**Proteome of primary human adipocytes differentiated in culture (1 to 380 of 3041)**

Preadipocytes from human donors were grown, transduced with either a control construct or one that knocks down SENP2, and differentiated into fat cells for 11 days before whole-cell lysis. SENP2 is a SUMO-specific protease that removes SUMO modifications from target proteins and has been linked to fat and muscle metabolism. This page combines control and knockdown cells to give a general picture of what cultured human adipocytes contain.

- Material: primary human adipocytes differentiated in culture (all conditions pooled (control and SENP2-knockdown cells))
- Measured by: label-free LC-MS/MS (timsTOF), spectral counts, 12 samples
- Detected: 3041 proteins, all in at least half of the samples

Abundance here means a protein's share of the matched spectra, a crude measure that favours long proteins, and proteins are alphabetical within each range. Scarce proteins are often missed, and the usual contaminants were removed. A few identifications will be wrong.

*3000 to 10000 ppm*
symbol,accession
ACACA,Q13085
ACACB,O00763
AHNAK,Q09666
CLTC,Q00610
DYNC1H1,Q14204
FASN,P49327
FLNA,P21333
MYH9,P35579
PLEC,Q15149
PLIN4,Q96Q06
SPTAN1,Q13813
SPTBN1,Q01082
TLN1,Q9Y490
VIM,P08670

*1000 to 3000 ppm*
gene name,accession
AARS1,P49588
ACAA2,P42765
ACADVL,P49748
ACAT1,P24752
ACLY,P53396
ACO1,P21399
ACO2,Q99798
ACOT2,P49753
ACSF2,Q96CM8
ACSL1,P33121
ACSL4,O60488
ACSL5,Q9ULC5
ACSS2,Q9NR19
ACTB,P60709
ACTN1,P12814
ACTN4,O43707
ADH1B,P00325
AKAP12,Q02952
AKR1C1,Q04828
ALDH1L1,O75891
ALDH2,P05091
ALDH9A1,P49189
ALDOA,P04075
ANPEP,P15144
ANXA1,P04083
ANXA2,P07355
ANXA5,P08758
ANXA6,P08133
AOC3,Q16853
AP2A1,O95782
ASPH,Q12797
ATIC,P31939
ATP2A2,P16615
ATP2B4,P23634
ATP5F1A,P25705
ATP5F1B,P06576
CAND1,Q86VP6
CAP1,Q01518
CAT,P04040
CCT2,P78371
CCT3,P49368
CCT4,P50991
CCT5,P48643
CCT7,Q99832
CKAP4,Q07065
COL6A1,P12109
COL6A3,P12111
COPA,P53621
COPB1,P53618
COPB2,P35606
COPG1,Q9Y678
CS,O75390
CTSD,P07339
CYB5R3,P00387
DCTN1,Q14203
DDB1,Q16531
DECR1,Q16698
DLAT,P10515
DOCK11,Q5JSL3
DPYSL2,Q16555
ECHS1,P30084
EEF1A1,P68104
EEF2,P13639
EHD2,Q9NZN4
EIF4A1,P60842
ENO1,P06733
EPB41L3,Q9Y2J2
EPHX1,P07099
EPRS1,P07814
ESYT1,Q9BSJ8
FABP4,P15090
FABP5,Q01469
FBN1,P35555
FERMT2,Q96AC1
FH,P07954
FKBP5,Q13451
FLNB,O75369
G6PD,P11413
GANAB,Q14697
GAPDH,P04406
GBE1,Q04446
GCN1,Q92616
GDI2,P50395
GFPT1,Q06210
GLUD1,P00367
GPD1,P21695
GPI,P06744
HADH,Q16836
HADHA,P40939
HADHB,P55084
HK1,P19367
HK2,P52789
HSD17B4,P51659
HSP90AA1,P07900
HSP90AB1,P08238
HSP90B1,P14625
HSPA1A,P0DMV8
HSPA5,P11021
HSPA8,P11142
HSPA9,P38646
HSPD1,P10809
HSPG2,P98160
IARS1,P41252
IARS2,Q9NSE4
IDH1,O75874
IMMT,Q16891
IPO5,O00410
IQGAP1,P46940
KIF5B,P33176
LAMC1,P11047
LARS1,Q9P2J5
LDHA,P00338
LDHB,P07195
LETM1,O95202
LIPE,Q05469
LMNA,P02545
LRP1,Q07954
LRPPRC,P42704
MAP1B,P46821
ME1,P48163
MME,P08473
MSN,P26038
MTHFD1,P11586
MVP,Q14764
MYO1C,O00159
MYOF,Q9NZM1
NAMPT,P43490
NDUFS1,P28331
NID1,P14543
NOMO2,Q5JPE7
OGDH,Q02218
OXCT1,P55809
P4HB,P07237
PC,P11498
PCK1,P35558
PCYOX1,Q9UHG3
PDIA3,P30101
PFKL,P17858
PGAM1,P18669
PGD,P52209
PGK1,P00558
PGM1,P36871
PKM,P14618
PLIN1,O60240
POR,P16435
PPIA,P62937
PRDX6,P30041
PRKDC,P78527
PSMD1,Q99460
PSMD2,Q13200
PYGB,P11216
PYGL,P06737
RETSAT,Q6NUM9
RPN1,P04843
RRBP1,Q9P2E9
SDHA,P31040
SEC23A,Q15436
SHMT1,P34896
SND1,Q7KZF4
SQOR,Q9Y6N5
STAT3,P40763
STIP1,P31948
TCP1,P17987
TKT,P29401
TLN2,Q9Y4G6
TNS1,Q9HBL0
TUBA1C,Q9BQE3
TUBB,P07437
TUFM,P49411
UBA1,P22314
UGDH,O60701
UGGT1,Q9NYU2
VARS1,P26640
VCL,P18206
VCP,P55072
YWHAE,P62258
YWHAZ,P63104

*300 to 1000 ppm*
gene,protein id
AASS,Q9UDR5
ACAA1,P09110
ACADS,P16219
ACAT2,Q9BWD1
ACOT9,Q9Y305
ACOX1,Q15067
ACSL3,O95573
ACTR1A,P61163
ADH5,P11766
AHCYL1,O43865
AIFM1,O95831
AIFM2,Q9BRQ8
AKR1B1,P15121
AKR1C3,P42330
ALDH1B1,P30837
ALDH6A1,Q02252
ALDH7A1,P49419
AOX1,Q06278
AP1B1,Q10567
APMAP,Q9HDC9
ARCN1,P48444
ATP1A1,P05023
ATP6V1A,P38606
ATP6V1B2,P21281
BCAP31,P51572
CAD,P27708
CALD1,Q05682
CANX,P27824
CAPZB,P47756
CAVIN1,Q6NZI2
CCT6A,P40227
CCT8,P50990
CES1,P23141
COL12A1,Q99715
COL1A1,P02452
CPT2,P23786
CRYAB,P02511
DARS1,P14868
DBI,P07108
DDX1,Q92499
DHX9,Q08211
DLD,P09622
DNM1L,O00429
DPP4,P27487
ECH1,Q13011
ECHDC1,Q9NTX5
ECPAS,Q5VYK3
EEA1,Q15075
EEF1G,P26641
EHD1,Q9H4M9
EIF2S3,P41091
EIF3A,Q14152
EIF3B,P55884
EIF4G1,Q04637
ERAP1,Q9NZ08
ETFA,P13804
ETFDH,Q16134
FN1,P02751
GARS1,P41250
GART,P22102
GNB1,P62873
GNS,P15586
GPAM,Q9HCL2
GSN,P06396
GYS1,P13807
H4C1,P62805
H6PD,O95479
HDLBP,Q00341
HIBADH,P31937
HNRNPA2B1,P22626
HNRNPK,P61978
HNRNPM,P52272
HNRNPU,Q00839
HSD17B10,Q99714
HSD17B12,Q53GQ0
HSDL2,Q6YN16
HSPA4,P34932
HUWE1,Q7Z6Z7
HYOU1,Q9Y4L1
IDH2,P48735
IDH3A,P50213
ILF3,Q12906
ILVBL,A1L0T0
IMPDH2,P12268
ITGAV,P06756
ITGB1,P05556
KPNB1,Q14974
LAMA4,Q16363
LAMB1,P07942
LAP3,P28838
LNPEP,Q9UIQ6
LONP1,P36776
LSS,P48449
MAOA,P21397
MAP4,P27816
MARS1,P56192
MCAM,P43121
MCCC1,Q96RQ3
MCCC2,Q9HCC0
MDH1,P40925
MDH2,P40926
MMUT,P22033
MYH10,P35580
NCL,P19338
NDUFS2,O75306
NIT2,Q9NQR4
NNT,Q13423
NPEPPS,P55786
NSDHL,Q15738
NSF,P46459
OPLAH,O14841
PABPC1,P11940
PAICS,P22234
PARK7,Q99497
PCCA,P05165
PDCD6IP,Q8WUM4
PDHA1,P08559
PDHB,P11177
PDIA4,P13667
PDLIM1,O00151
PHGDH,O43175
PITRM1,Q5JRX3
PLIN3,O60664
PNPLA2,Q96AD5
PPA1,Q15181
PPIB,P23284
PPP2R1A,P30153
PRDX1,Q06830
PRKAR2B,P31323
PRXL2A,Q9BRX8
PSMC2,P35998
PSMC5,P62195
PTBP1,P26599
PTGR1,Q14914
QARS1,P47897
RAB1A,P62820
RAB2A,P61019
RACK1,P63244
RARS1,P54136
RNH1,P13489
RPL3,P39023
RPL4,P36578
RPL7A,P62424
RPLP0,P05388
RPN2,P04844
RPS3A,P61247
RTN4,Q9NQC3
RUVBL1,Q9Y265
RUVBL2,Q9Y230
SAR1A,Q9NR31
SCCPDH,Q8NBX0
SCD,O00767
SCP2,P22307
SEC31A,O94979
SELENBP1,Q13228
SERPINH1,P50454
SFXN3,Q9BWM7
SLC25A20,O43772
SLC25A3,Q00325
SLC25A5,P05141
SSB,P05455
STAT1,P42224
STAT5A,P42229
STOM,P27105
SYNCRIP,O60506
TAGLN,Q01995
TALDO1,P37837
TECR,Q9NZ01
TFRC,P02786
TGM2,P21980
TOMM70,O94826
TPI1,P60174
TPM4,P67936
TRAP1,Q12931
TRIM28,Q13263
TWF2,Q6IBS0
TXNDC5,Q8NBS9
UBR4,Q5T4S7
UGP2,Q16851
UPF1,Q92900
UQCRC1,P31930
UQCRC2,P22695
USO1,O60763
VDAC1,P21796
VPS35,Q96QK1
WDR1,O75083
XRCC5,P13010
XRCC6,P12956
YARS1,P54577

The de novo lipogenesis pathway stands out near the top, with fatty acid synthase, both acetyl-CoA carboxylases and ATP-citrate synthase, alongside the lipid-droplet proteins perilipin-1 and perilipin-4, hormone-sensitive lipase and glycerol-3-phosphate dehydrogenase. Values are each protein's share of all spectral counts, not absolute amounts. Spectral counts tend to favour very large proteins such as AHNAK, dynein heavy chain, spectrins and plectin, so their high placing partly reflects size rather than copy number. The replicates come from six experiments that each used a mix of the same three donors, so they do not represent independent individuals.